# RBM17 protein (RBM17), Bos taurus

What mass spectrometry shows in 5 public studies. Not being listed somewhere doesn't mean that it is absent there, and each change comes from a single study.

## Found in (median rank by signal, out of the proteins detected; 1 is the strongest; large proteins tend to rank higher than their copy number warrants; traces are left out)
* myoblasts; rank 1000 of 4800 (1 study)
* MDBK cells (Bos taurus with Caprine alphaherpesvirus 1); rank 1600 of 3100 (1 study)
* MDBK cells; rank 1600 of 3100 (1 study)
* blastocyst; rank 1500 of 2300 (1 study)
* testis; rank 2400 of 4400 (1 study)
* arcuate nucleus; rank 2500 of 4300 (1 study)

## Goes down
* primary bovine myoblast lines derived from skeletal muscle and expanded in culture | conventional differentiation medium vs undifferentiated myoblasts in myoblast medium | 1.4-fold (n=2)